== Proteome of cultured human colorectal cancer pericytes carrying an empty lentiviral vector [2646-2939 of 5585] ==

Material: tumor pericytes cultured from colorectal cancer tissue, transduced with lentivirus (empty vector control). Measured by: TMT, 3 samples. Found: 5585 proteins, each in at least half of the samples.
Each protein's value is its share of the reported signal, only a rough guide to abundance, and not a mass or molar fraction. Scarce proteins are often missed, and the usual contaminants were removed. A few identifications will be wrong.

TMEM167A — 38 ppm
INTS12 — 38 ppm
EIF4G3 — 38 ppm
MFF — 37 ppm
GMPPB — 37 ppm
POLRMT — 37 ppm
CD109 — 37 ppm
WDR6 — 37 ppm
GPATCH4 — 37 ppm
ARL2 — 37 ppm
EDC3 — 37 ppm
CEP290 — 37 ppm
CHTOP — 37 ppm
FAM50A — 37 ppm
VAMP7 — 37 ppm
BAX — 37 ppm
BECN1 — 37 ppm
TM9SF4 — 37 ppm
YTHDF2 — 37 ppm
MRPL21 — 37 ppm
CFAP298 — 37 ppm
ERGIC3 — 37 ppm
ADNP — 37 ppm
BLVRB — 37 ppm
RGS10 — 37 ppm
ABCF3 — 37 ppm
MPG — 37 ppm
HS2ST1 — 36 ppm
WNK1 — 36 ppm
TATDN1 — 36 ppm
RAB35 — 36 ppm
SGPL1 — 36 ppm
PISD — 36 ppm
SEC23B — 36 ppm
RIOK1 — 36 ppm
PCCB — 36 ppm
ARMT1 — 36 ppm
AP3S1 — 36 ppm
MMGT1 — 36 ppm
SEC62 — 36 ppm
CHM — 36 ppm
STXBP1 — 36 ppm
DHX8 — 36 ppm
CPT2 — 36 ppm
NDRG1 — 36 ppm
H1-0 — 36 ppm
RAB5A — 36 ppm
OAS1 — 36 ppm
MRPS16 — 36 ppm
PRKAA1 — 36 ppm
DUSP12 — 36 ppm
CRYBG1 — 36 ppm
PNPO — 36 ppm
RACGAP1 — 36 ppm
SYNGR2 — 36 ppm
CRABP2 — 36 ppm
MKLN1 — 36 ppm
AKAP17A — 36 ppm
AGTRAP — 36 ppm
DERL1 — 36 ppm
TFIP11 — 36 ppm
COMMD8 — 36 ppm
NSUN5 — 36 ppm
METTL1 — 36 ppm
TOR1AIP2 — 36 ppm
POLR3B — 35 ppm
NDUFA8 — 35 ppm
RAB9A — 35 ppm
FKBP15 — 35 ppm
GYG1 — 35 ppm
LZIC — 35 ppm
KHDRBS3 — 35 ppm
ABLIM3 — 35 ppm
PRPF38B — 35 ppm
PDCD2L — 35 ppm
CRIP2 — 35 ppm
GOLIM4 — 35 ppm
DHX57 — 35 ppm
PRPF38A — 35 ppm
ADD1 — 35 ppm
MAP2K7 — 35 ppm
MTX1 — 35 ppm
VKORC1 — 35 ppm
NDUFAF1 — 35 ppm
LIN7C — 35 ppm
SPG11 — 35 ppm
COASY — 35 ppm
WASF2 — 35 ppm
SMPD4 — 35 ppm
TTC27 — 35 ppm
EIF2B5 — 35 ppm
RARS2 — 35 ppm
GMPR2 — 35 ppm
COPS8 — 35 ppm
CFAP20 — 35 ppm
FAM120B — 35 ppm
KEAP1 — 35 ppm
FGF2 — 35 ppm
ERCC6L — 35 ppm
TRMT1L — 35 ppm
TMA16 — 34 ppm
NDUFA5 — 34 ppm
TXNDC9 — 34 ppm
FN3KRP — 34 ppm
AKAP8L — 34 ppm
CASP1 — 34 ppm
TAOK3 — 34 ppm
SPCS3 — 34 ppm
ADISSP — 34 ppm
ARHGEF7 — 34 ppm
LACTB — 34 ppm
GFUS — 34 ppm
THOC6 — 34 ppm
RAB12 — 34 ppm
NHERF2 — 34 ppm
CHMP4A — 34 ppm
USP36 — 34 ppm
LTV1 — 34 ppm
NUP58 — 34 ppm
YARS2 — 34 ppm
DNAJB6 — 34 ppm
PPIL3 — 34 ppm
DHX38 — 34 ppm
URI1 — 34 ppm
PON2 — 34 ppm
SLC35A4 — 34 ppm
CLCC1 — 34 ppm
CDC23 — 34 ppm
RCOR1 — 34 ppm
LYPLAL1 — 34 ppm
UBE2Z — 34 ppm
PPM1F — 34 ppm
WDR33 — 34 ppm
MPDU1 — 34 ppm
CHD1L — 34 ppm
OSGEP — 34 ppm
INTS4 — 34 ppm
RFT1 — 34 ppm
IGBP1 — 34 ppm
FKBP7 — 34 ppm
EMC7 — 34 ppm
LYPLA2 — 34 ppm
HOOK3 — 34 ppm
TRANK1 — 34 ppm
VPS16 — 34 ppm
WRNIP1 — 34 ppm
ALCAM — 34 ppm
NFKB2 — 34 ppm
SNX17 — 34 ppm
PAAF1 — 34 ppm
SUPV3L1 — 34 ppm
ARMC1 — 34 ppm
NUP37 — 34 ppm
PRKRIP1 — 34 ppm
SAP30BP — 33 ppm
TRAFD1 — 33 ppm
ALDH16A1 — 33 ppm
UQCRB — 33 ppm
RPL36AL — 33 ppm
CTPS2 — 33 ppm
POGZ — 33 ppm
PM20D2 — 33 ppm
PPP6C — 33 ppm
RIDA — 33 ppm
FNDC3B — 33 ppm
SPR — 33 ppm
GNG5 — 33 ppm
INTS7 — 33 ppm
LMF2 — 33 ppm
GOLGA5 — 33 ppm
ALG1 — 33 ppm
NFU1 — 33 ppm
DECR2 — 33 ppm
ADD3 — 33 ppm
OGT — 33 ppm
MCCC1 — 33 ppm
TMED1 — 33 ppm
NUBP2 — 33 ppm
SAR1B — 33 ppm
MCAT — 33 ppm
MRPL58 — 33 ppm
NDUFV2 — 33 ppm
GPX8 — 33 ppm
DUSP23 — 33 ppm
COPS7A — 33 ppm
GTF2B — 33 ppm
MEAK7 — 32 ppm
CGAS — 32 ppm
SERINC1 — 32 ppm
STAMBP — 32 ppm
UBXN7 — 32 ppm
MIX23 — 32 ppm
DHRS7 — 32 ppm
SPG21 — 32 ppm
MED24 — 32 ppm
OSGEPL1 — 32 ppm
POLR2L — 32 ppm
HMCES — 32 ppm
UBE2E2 — 32 ppm
WAPL — 32 ppm
PURA — 32 ppm
HSPA2 — 32 ppm
RBX1 — 32 ppm
NRBP1 — 32 ppm
MRPL20 — 32 ppm
CDK9 — 32 ppm
SLAIN2 — 32 ppm
NPM3 — 32 ppm
RPP25L — 32 ppm
DCK — 32 ppm
GALNT7 — 32 ppm
SRXN1 — 32 ppm
EXOSC8 — 32 ppm
QRICH1 — 32 ppm
ATAD2 — 32 ppm
STX7 — 32 ppm
QTRT1 — 32 ppm
RBM5 — 32 ppm
TYMP — 32 ppm
MAP1A — 32 ppm
PARP10 — 32 ppm
BASP1 — 32 ppm
MYO5C — 32 ppm
DCTN3 — 32 ppm
PLAU — 32 ppm
DNM3 — 32 ppm
HMGCL — 32 ppm
MED1 — 32 ppm
RRAGC — 32 ppm
PDCD4 — 32 ppm
BCAM — 32 ppm
RRP15 — 32 ppm
DNAJC16 — 31 ppm
DUSP3 — 31 ppm
OSBPL9 — 31 ppm
FHL3 — 31 ppm
CNOT3 — 31 ppm
DIAPH3 — 31 ppm
UBA5 — 31 ppm
CCDC93 — 31 ppm
TBK1 — 31 ppm
MRFAP1 — 31 ppm
H3C15 — 31 ppm
NIPSNAP2 — 31 ppm
LAMTOR3 — 31 ppm
WDR70 — 31 ppm
SLC2A1 — 31 ppm
LRRFIP2 — 31 ppm
GOLT1B — 31 ppm
MT-ATP6 — 31 ppm
CD2AP — 31 ppm
CSNK1E — 31 ppm
ZNF330 — 31 ppm
CIAO1 — 31 ppm
CHMP2A — 31 ppm
PGP — 31 ppm
MAP1S — 31 ppm
RBMS1 — 31 ppm
NEMF — 31 ppm
NCBP3 — 31 ppm
ARFGAP2 — 31 ppm
PEX5 — 31 ppm
ARIH1 — 31 ppm
MXRA7 — 31 ppm
GALE — 31 ppm
PRIM2 — 31 ppm
ACSS2 — 30 ppm
FERMT1 — 30 ppm
MSMO1 — 30 ppm
SSU72 — 30 ppm
COMMD4 — 30 ppm
IFITM1 — 30 ppm
CCDC88A — 30 ppm
GPD1L — 30 ppm
MRPL44 — 30 ppm
BRAT1 — 30 ppm
HAUS1 — 30 ppm
BUD31 — 30 ppm
RELCH — 30 ppm
ZNRD2 — 30 ppm
CASP3 — 30 ppm
ATPAF1 — 30 ppm
KIFC1 — 30 ppm
STAM — 30 ppm
BUB1B — 30 ppm
STK10 — 30 ppm
WLS — 30 ppm
COL1A1 — 30 ppm
STK24 — 30 ppm
DDX49 — 30 ppm
RER1 — 30 ppm
RBPMS — 30 ppm
CACTIN — 30 ppm
BIN1 — 30 ppm